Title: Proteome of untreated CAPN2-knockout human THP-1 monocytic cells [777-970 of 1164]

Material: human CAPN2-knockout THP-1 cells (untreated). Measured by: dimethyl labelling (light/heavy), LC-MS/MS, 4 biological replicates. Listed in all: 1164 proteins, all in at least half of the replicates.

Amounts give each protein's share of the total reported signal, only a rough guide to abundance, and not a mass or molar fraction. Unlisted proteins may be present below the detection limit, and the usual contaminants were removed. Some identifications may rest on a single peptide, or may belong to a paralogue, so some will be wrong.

- MLEC Malectin [Q14165]: 72 ppm, detected in 3 of 4
- PUF60 Poly(U)-binding-splicing factor PUF60 [Q9UHX1]: 72 ppm, detected in 3 of 4
- TNPO1/TNPO2 Transportin-1 [Q92973]: 71 ppm
- LYN/HCK Tyrosine-protein kinase Lyn [P07948]: 71 ppm, detected in 3 of 4
- SNRPB2 U2 small nuclear ribonucleoprotein B'' [P08579]: 71 ppm, detected in 3 of 4
- GAA Lysosomal alpha-glucosidase [P10253]: 71 ppm, detected in 3 of 4
- AP1B1/AP2B1 AP-1 complex subunit beta-1 [Q10567]: 71 ppm
- MYO1F Unconventional myosin-If [O00160]: 70 ppm
- CCAR1 Cell division cycle and apoptosis regulator protein 1 [Q8IX12]: 70 ppm
- GPX4 Phospholipid hydroperoxide glutathione peroxidase GPX4 [P36969]: 70 ppm, detected in 3 of 4
- NOMO2/NOMO1/NOMO3 BOS complex subunit NOMO2 [Q5JPE7]: 70 ppm
- DNAJC8 DnaJ homolog subfamily C member 8 [O75937]: 70 ppm
- NUMA1 Nuclear mitotic apparatus protein 1 [Q14980]: 70 ppm
- USO1 General vesicular transport factor p115 [O60763]: 69 ppm
- PNN Pinin [Q9H307]: 69 ppm
- DDX18 ATP-dependent RNA helicase DDX18 [Q9NVP1]: 69 ppm, detected in 3 of 4
- ANXA11/ANXA13 Annexin A11 [P50995]: 68 ppm
- FBL rRNA 2'-O-methyltransferase fibrillarin [P22087]: 68 ppm, detected in 2 of 4
- UBE2I SUMO-conjugating enzyme UBC9 [P63279]: 68 ppm, detected in 3 of 4
- TUBA1C/TUBA8 Tubulin alpha-1C chain [Q9BQE3]: 68 ppm, detected in 3 of 4
- PSMB6 Proteasome subunit beta type-6 [P28072]: 67 ppm, detected in 3 of 4
- CHMP4B Charged multivesicular body protein 4b [Q9H444]: 67 ppm, detected in 3 of 4
- DCTN2 Dynactin subunit 2 [Q13561]: 67 ppm
- EIF4A3 Eukaryotic initiation factor 4A-III [P38919]: 66 ppm, detected in 3 of 4
- SNRPA1 U2 small nuclear ribonucleoprotein A' [P09661]: 66 ppm, detected in 3 of 4
- CNDP2 Cytosolic non-specific dipeptidase [Q96KP4]: 66 ppm
- CPT1A Carnitine O-palmitoyltransferase 1, liver isoform [P50416]: 65 ppm, detected in 3 of 4
- TMED10 Transmembrane emp24 domain-containing protein 10 [P49755]: 64 ppm
- HEXA Beta-hexosaminidase subunit alpha [P06865]: 64 ppm, detected in 3 of 4
- CD99 CD99 antigen [P14209]: 64 ppm, detected in 3 of 4
- CPSF6 Cleavage and polyadenylation specificity factor subunit 6 [Q16630]: 64 ppm, detected in 2 of 4
- ENOPH1 Enolase-phosphatase E1 [Q9UHY7]: 64 ppm, detected in 3 of 4
- XRN2 5'-3' exoribonuclease 2 [Q9H0D6]: 63 ppm, detected in 3 of 4
- METAP2 Methionine aminopeptidase 2 [P50579]: 63 ppm
- IK Protein Red [Q13123]: 63 ppm, detected in 3 of 4
- SQSTM1 Sequestosome-1 [Q13501]: 62 ppm, detected in 3 of 4
- SYPL1 Synaptophysin-like protein 1 [Q16563]: 62 ppm, detected in 2 of 4
- TMED9 Transmembrane emp24 domain-containing protein 9 [E5RI98]: 62 ppm
- HPRT1 Hypoxanthine-guanine phosphoribosyltransferase [P00492]: 62 ppm
- CSK Tyrosine-protein kinase CSK [P41240]: 62 ppm
- UBE2M NEDD8-conjugating enzyme Ubc12 [P61081]: 61 ppm, detected in 3 of 4
- GDI1 Rab GDP dissociation inhibitor alpha [P31150]: 61 ppm, detected in 3 of 4
- ZC3HAV1 Zinc finger CCCH-type antiviral protein 1 [Q7Z2W4]: 61 ppm
- PPIH Peptidyl-prolyl cis-trans isomerase H [O43447]: 61 ppm
- PCM1 Pericentriolar material 1 protein [Q15154]: 60 ppm, detected in 3 of 4
- RHOG Rho-related GTP-binding protein RhoG [P84095]: 60 ppm
- SPN Leukosialin [P16150]: 60 ppm, detected in 3 of 4
- AIF1 Allograft inflammatory factor 1 [P55008]: 60 ppm, detected in 3 of 4
- KTN1 Kinectin [Q86UP2]: 60 ppm
- DNAJA2 DnaJ homolog subfamily A member 2 [O60884]: 59 ppm, detected in 3 of 4
- NDUFB11 NADH dehydrogenase [ubiquinone] 1 beta subcomplex subunit 11, mitochondrial [Q9NX14]: 59 ppm, detected in 3 of 4
- VPS35 Vacuolar protein sorting-associated protein 35 [Q96QK1]: 59 ppm, detected in 3 of 4
- CD33 Myeloid cell surface antigen CD33 [P20138]: 59 ppm
- PSMD11 26S proteasome non-ATPase regulatory subunit 11 [O00231]: 58 ppm, detected in 3 of 4
- CPNE8/CPNE5/CPNE2/… Copine-8 [Q86YQ8]: 58 ppm
- G6PD Glucose-6-phosphate 1-dehydrogenase [P11413]: 58 ppm, detected in 3 of 4
- SDHA Succinate dehydrogenase [ubiquinone] flavoprotein subunit, mitochondrial [P31040]: 58 ppm, detected in 3 of 4
- BUB3 Mitotic checkpoint protein BUB3 [O43684]: 58 ppm, detected in 2 of 4
- MICAL1 [F-actin]-monooxygenase MICAL1 [Q8TDZ2]: 58 ppm
- EIF4E Eukaryotic translation initiation factor 4E [P06730]: 58 ppm, detected in 3 of 4
- STAT1 Signal transducer and activator of transcription 1-alpha/beta [P42224]: 58 ppm
- TXNRD1 Thioredoxin reductase 1, cytoplasmic [Q16881]: 58 ppm, detected in 3 of 4
- DDX19B/DDX19A ATP-dependent RNA helicase DDX19B [Q9UMR2]: 57 ppm, detected in 3 of 4
- SUGT1 Protein SGT1 homolog [Q9Y2Z0]: 57 ppm, detected in 3 of 4
- SEC13 Protein SEC13 homolog [P55735]: 57 ppm, detected in 3 of 4
- PBDC1 Protein PBDC1 [Q9BVG4]: 56 ppm, detected in 3 of 4
- PLD3 5'-3' exonuclease PLD3 [Q8IV08]: 56 ppm
- UBE2D3 Ubiquitin-conjugating enzyme E2 D3 [P61077]: 56 ppm, detected in 2 of 4
- MYO1G Unconventional myosin-Ig [B0I1T2]: 56 ppm
- LAMP2 Lysosome-associated membrane glycoprotein 2 [P13473]: 56 ppm, detected in 2 of 4
- FAH Fumarylacetoacetase [P16930]: 55 ppm, detected in 3 of 4
- MSH6 DNA mismatch repair protein Msh6 [P52701]: 55 ppm, detected in 3 of 4
- RBBP7 Histone-binding protein RBBP7 [Q16576]: 54 ppm, detected in 2 of 4
- KLC1 Kinesin light chain 1 [Q07866]: 54 ppm, detected in 3 of 4
- PSMC6 26S proteasome regulatory subunit 10B [P62333]: 54 ppm, detected in 3 of 4
- PRRC2C Protein PRRC2C [Q9Y520]: 53 ppm, detected in 3 of 4
- ATXN2L Ataxin-2-like protein [Q8WWM7]: 53 ppm
- SNRPF Small nuclear ribonucleoprotein F [P62306]: 53 ppm, detected in 3 of 4
- HSPA4L Heat shock 70 kDa protein 4L [O95757]: 52 ppm, detected in 3 of 4
- PSMD1 26S proteasome non-ATPase regulatory subunit 1 [Q99460]: 52 ppm
- RRP1 Ribosomal RNA processing protein 1 homolog A [P56182]: 52 ppm
- RPL12 Large ribosomal subunit protein uL11 [P30050]: 51 ppm, detected in 3 of 4
- UBAP2L Ubiquitin-associated protein 2-like [Q14157]: 51 ppm, detected in 3 of 4
- PCYT2 Ethanolamine-phosphate cytidylyltransferase [Q99447]: 51 ppm
- ATP6V1E1 V-type proton ATPase subunit E 1 [P36543]: 51 ppm, detected in 3 of 4
- SPCS2 Signal peptidase complex subunit 2 [Q15005]: 50 ppm
- KHDRBS1/KHDRBS3/KHDRBS2 KH domain-containing, RNA-binding, signal transduction-associated protein 1 [Q07666]: 50 ppm, detected in 3 of 4
- COMT Catechol O-methyltransferase [P21964]: 50 ppm, detected in 3 of 4
- FBP1 Fructose-1,6-bisphosphatase 1 [P09467]: 50 ppm
- SRM Spermidine synthase [P19623]: 50 ppm, detected in 2 of 4
- RAD50 DNA repair protein RAD50 [Q92878]: 50 ppm
- SSR1 Translocon-associated protein subunit alpha [P43307]: 50 ppm, detected in 2 of 4
- IL1B Interleukin-1 beta [P01584]: 49 ppm
- MRE11 Double-strand break repair protein MRE11 [P49959]: 49 ppm
- DOK2 Docking protein 2 [O60496]: 49 ppm, detected in 2 of 4
- ACSL4 Long-chain-fatty-acid--CoA ligase 4 [O60488]: 49 ppm
- IPO5 Importin-5 [O00410]: 48 ppm, detected in 2 of 4
- SMU1 WD40 repeat-containing protein SMU1 [Q2TAY7]: 48 ppm, detected in 3 of 4
- CAD Multifunctional protein CAD [P27708]: 48 ppm
- GRPEL1 GrpE protein homolog 1, mitochondrial [Q9HAV7]: 48 ppm, detected in 3 of 4
- PURA Transcriptional activator protein Pur-alpha [Q00577]: 48 ppm, detected in 3 of 4
- NUP62 Nuclear pore glycoprotein p62 [P37198]: 48 ppm
- FDPS Farnesyl pyrophosphate synthase [P14324]: 47 ppm, detected in 2 of 4
- GGT1/GGT2P/GGT3P Glutathione hydrolase 1 proenzyme [P19440]: 47 ppm, detected in 3 of 4
- TXNDC5 Thioredoxin domain-containing protein 5 [Q8NBS9]: 46 ppm, detected in 3 of 4
- UQCRB Cytochrome b-c1 complex subunit 7 [P14927]: 46 ppm, detected in 3 of 4
- NSUN2 RNA cytosine C(5)-methyltransferase NSUN2 [Q08J23]: 46 ppm
- PICALM Phosphatidylinositol-binding clathrin assembly protein [Q13492]: 46 ppm, detected in 3 of 4
- IGF2BP2/IGF2BP3/IGF2BP1 Insulin-like growth factor 2 mRNA-binding protein 2 [Q9Y6M1]: 46 ppm, detected in 3 of 4
- ADSS2 Adenylosuccinate synthetase isozyme 2 [P30520]: 46 ppm
- SMARCE1 SWI/SNF-related matrix-associated actin-dependent regulator of chromatin subfamily E member 1 [Q969G3]: 46 ppm, detected in 3 of 4
- GLDC Glycine dehydrogenase (decarboxylating), mitochondrial [P23378]: 45 ppm, detected in 2 of 4
- PLP2 Proteolipid protein 2 [Q04941]: 45 ppm, detected in 3 of 4
- TWF2/TLR9 Twinfilin-2 [Q6IBS0]: 45 ppm
- PEPD Xaa-Pro dipeptidase [P12955]: 45 ppm, detected in 3 of 4
- TNS3 Tensin-3 [Q68CZ2]: 45 ppm
- FLII Protein flightless-1 homolog [Q13045]: 45 ppm, detected in 3 of 4
- APMAP Adipocyte plasma membrane-associated protein [Q9HDC9]: 44 ppm
- RRP15 RRP15-like protein [Q9Y3B9]: 44 ppm, detected in 3 of 4
- NUMB Protein numb homolog [P49757]: 44 ppm, detected in 3 of 4
- PSPC1 Paraspeckle component 1 [Q8WXF1]: 43 ppm, detected in 3 of 4
- GFUS GDP-L-fucose synthase [Q13630]: 43 ppm, detected in 3 of 4
- ALCAM CD166 antigen [Q13740]: 43 ppm, detected in 2 of 4
- LPCAT2 Lysophosphatidylcholine acyltransferase 2 [Q7L5N7]: 43 ppm, detected in 3 of 4
- VPS4B/VPS4A/FIGNL1 Vacuolar protein sorting-associated protein 4B [O75351]: 42 ppm, detected in 2 of 4
- RPL14 Large ribosomal subunit protein eL14 [P50914]: 42 ppm, detected in 2 of 4
- P3H1 Prolyl 3-hydroxylase 1 [Q32P28]: 42 ppm
- RCC1 Regulator of chromosome condensation [P18754]: 41 ppm
- RUFY1 RUN and FYVE domain-containing protein 1 [Q96T51]: 41 ppm
- TUBA1A/TUBA3E Tubulin alpha-1A chain [Q71U36]: 41 ppm, detected in 2 of 4
- SART3 Spliceosome associated factor 3, U4/U6 recycling protein [Q15020]: 41 ppm
- BOP1 Ribosome biogenesis protein BOP1 [Q14137]: 41 ppm, detected in 3 of 4
- PPP1R7 Protein phosphatase 1 regulatory subunit 7 [Q15435]: 41 ppm, detected in 3 of 4
- CD82 CD82 antigen [P27701]: 40 ppm, detected in 3 of 4
- TCEAL6/TCEAL3/TCEAL5 Transcription elongation factor A protein-like 6 [Q6IPX3]: 40 ppm
- MTREX Exosome RNA helicase MTR4 [P42285]: 40 ppm, detected in 3 of 4
- EIF4G2 Eukaryotic translation initiation factor 4 gamma 2 [P78344]: 40 ppm
- BZW2 eIF5-mimic protein 1 [Q9Y6E2]: 40 ppm, detected in 3 of 4
- CTSL/CTSL3P/CTSK/… Procathepsin L [P07711]: 40 ppm, detected in 3 of 4
- TRAP1 Heat shock protein 75 kDa, mitochondrial [Q12931]: 40 ppm, detected in 2 of 4
- FAF1 FAS-associated factor 1 [Q9UNN5]: 39 ppm, detected in 2 of 4
- EIF1/EIF1B Eukaryotic translation initiation factor 1 [P41567]: 39 ppm, detected in 3 of 4
- RRM1 Ribonucleoside-diphosphate reductase large subunit [P23921]: 39 ppm, detected in 3 of 4
- PDHB Pyruvate dehydrogenase E1 component subunit beta, mitochondrial [P11177]: 38 ppm, detected in 3 of 4
- CDKN2AIP CDKN2A-interacting protein [Q9NXV6]: 38 ppm
- DDX39A ATP-dependent RNA helicase DDX39A [O00148]: 38 ppm, detected in 2 of 4
- PRTN3 Myeloblastin [P24158]: 38 ppm, detected in 2 of 4
- GSDMD Gasdermin-D [P57764]: 38 ppm, detected in 3 of 4
- ARHGAP1 Rho GTPase-activating protein 1 [Q07960]: 37 ppm, detected in 2 of 4
- ITGA5 Integrin alpha-5 [P08648]: 37 ppm, detected in 2 of 4
- PCMT1 Protein-L-isoaspartate(D-aspartate) O-methyltransferase [P22061]: 37 ppm, detected in 2 of 4
- SMC4 Structural maintenance of chromosomes protein 4 [Q9NTJ3]: 37 ppm, detected in 3 of 4
- YBX3 Y-box-binding protein 3 [P16989]: 36 ppm, detected in 3 of 4
- PTPRC Receptor-type tyrosine-protein phosphatase C [P08575]: 36 ppm, detected in 2 of 4
- LCP2 Lymphocyte cytosolic protein 2 [Q13094]: 36 ppm, detected in 2 of 4
- ARHGAP17 Rho GTPase-activating protein 17 [Q68EM7]: 36 ppm, detected in 2 of 4
- RPS18 Small ribosomal subunit protein uS13 [P62269]: 36 ppm, detected in 2 of 4
- ATP5ME ATP synthase F(0) complex subunit e, mitochondrial [P56385]: 36 ppm, detected in 2 of 4
- COL6A1 Collagen alpha-1(VI) chain [P12109]: 36 ppm, detected in 3 of 4
- RPS27L Ribosomal protein eS27-like [Q71UM5]: 36 ppm, detected in 3 of 4
- FUBP3 Far upstream element-binding protein 3 [Q96I24]: 35 ppm, detected in 3 of 4
- UBE2K Ubiquitin-conjugating enzyme E2 K [P61086]: 35 ppm, detected in 3 of 4
- JAGN1 Protein jagunal homolog 1 [Q8N5M9]: 35 ppm, detected in 3 of 4
- ABCF1 ATP-binding cassette sub-family F member 1 [Q8NE71]: 35 ppm, detected in 2 of 4
- CLPP ATP-dependent Clp protease proteolytic subunit, mitochondrial [Q16740]: 35 ppm, detected in 3 of 4
- NDUFV1 NADH dehydrogenase [ubiquinone] flavoprotein 1, mitochondrial [P49821]: 34 ppm, detected in 3 of 4
- NNT NAD(P) transhydrogenase, mitochondrial [Q13423]: 34 ppm, detected in 2 of 4
- BTF3L4 Transcription factor BTF3 homolog 4 [Q96K17]: 34 ppm, detected in 2 of 4
- RRBP1 Ribosome-binding protein 1 [Q9P2E9]: 33 ppm
- ATG3 Ubiquitin-like-conjugating enzyme ATG3 [Q9NT62]: 33 ppm, detected in 3 of 4
- ZC3H4 Zinc finger CCCH domain-containing protein 4 [Q9UPT8]: 32 ppm, detected in 3 of 4
- PLEKHO2 Pleckstrin homology domain-containing family O member 2 [Q8TD55]: 32 ppm
- PCNP PEST proteolytic signal-containing nuclear protein [Q8WW12]: 32 ppm, detected in 2 of 4
- HOMER3 Homer protein homolog 3 [Q9NSC5]: 32 ppm, detected in 3 of 4
- APBB1IP Amyloid beta A4 precursor protein-binding family B member 1-interacting protein [Q7Z5R6]: 32 ppm, detected in 2 of 4
- TEX264 Testis-expressed protein 264 [Q9Y6I9]: 31 ppm, detected in 3 of 4
- UQCRC1 Cytochrome b-c1 complex subunit 1, mitochondrial [P31930]: 31 ppm, detected in 2 of 4
- EIF4EBP1 Eukaryotic translation initiation factor 4E-binding protein 1 [Q13541]: 31 ppm, detected in 2 of 4
- LAT2 Linker for activation of T-cells family member 2 [Q9GZY6]: 31 ppm
- PDLIM1 PDZ and LIM domain protein 1 [O00151]: 31 ppm, detected in 2 of 4
- TGOLN2 Trans-Golgi network integral membrane protein 2 [O43493]: 31 ppm, detected in 2 of 4
- CHORDC1 Cysteine and histidine-rich domain-containing protein 1 [Q9UHD1]: 31 ppm, detected in 2 of 4
- PPP4R2 Serine/threonine-protein phosphatase 4 regulatory subunit 2 [Q9NY27]: 31 ppm
- TIMM44 Mitochondrial import inner membrane translocase subunit TIM44 [O43615]: 30 ppm, detected in 2 of 4
- SNW1 SNW domain-containing protein 1 [Q13573]: 30 ppm, detected in 3 of 4
- RNPS1 RNA-binding protein with serine-rich domain 1 [Q15287]: 30 ppm, detected in 2 of 4
- SRSF11 Serine/arginine-rich splicing factor 11 [Q05519]: 30 ppm, detected in 3 of 4
- TUBB4A/TUBB8 Tubulin beta-4A chain [P04350]: 30 ppm, detected in 2 of 4
- FAM120A Constitutive coactivator of PPAR-gamma-like protein 1 [Q9NZB2]: 30 ppm, detected in 3 of 4
- USP7 Ubiquitin carboxyl-terminal hydrolase 7 [Q93009]: 29 ppm, detected in 3 of 4
- OGDH/OGDHL 2-oxoglutarate dehydrogenase complex component E1 [Q02218]: 29 ppm
- LUC7L3 Luc7-like protein 3 [O95232]: 29 ppm, detected in 2 of 4
- CAB39 Calcium-binding protein 39 [Q9Y376]: 29 ppm, detected in 3 of 4
- PRKAR1A cAMP-dependent protein kinase type I-alpha regulatory subunit [P10644]: 28 ppm, detected in 3 of 4